**Rattus norvegicus Tiam1 – TIAM Rac1 associated GEF 1 [D3ZWV8]**

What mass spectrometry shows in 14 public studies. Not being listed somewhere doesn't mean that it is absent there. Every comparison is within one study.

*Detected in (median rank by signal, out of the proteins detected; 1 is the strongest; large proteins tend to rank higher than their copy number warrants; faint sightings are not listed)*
- frontal cortex — no. 2100 of 6700 (1 study)
- hippocampus — no. 2300 of 6800 (4 studies, 2000 to 3700)
- cerebellum molecular layer — no. 2100 of 5100 (1 study)
- medial amygdala — no. 2800 of 4500 (1 study)
- nucleus accumbens — no. 3400 of 5900 (2 studies, 2700 to 4100)
- medial prefrontal cortex — no. 3000 of 4500 (1 study)
- cerebellar white matter — no. 3200 of 4900 (1 study)
- primitive heart tube — no. 4900 of 7100 (1 study)
- INS-1E cells — no. 6800 of 10000 (1 study)

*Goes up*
- 24 h after oleic acid vs before treatment [lung tissue of rats]: 1.6x (n=3)

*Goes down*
- doxorubicin vs saline [hearts of young Sprague-Dawley rats, males and females pooled]: 1.9x (n=6)
- 7-day myotubes vs undifferentiated myoblasts [membrane-enriched fraction of rat L6 myoblast cell line differentiated into myotubes]: 1.4x (n=3)

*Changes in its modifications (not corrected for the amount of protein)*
- S29 and/or S33 phosphorylation (D3ZWV8): TPA vs untreated [differentiated rat L6 myotubes]: 6.7x higher (n=3)
- S29 and/or S33 phosphorylation (D3ZWV8): hyperosmotic stress vs untreated [differentiated rat L6 myotubes]: 4.2x higher (n=3)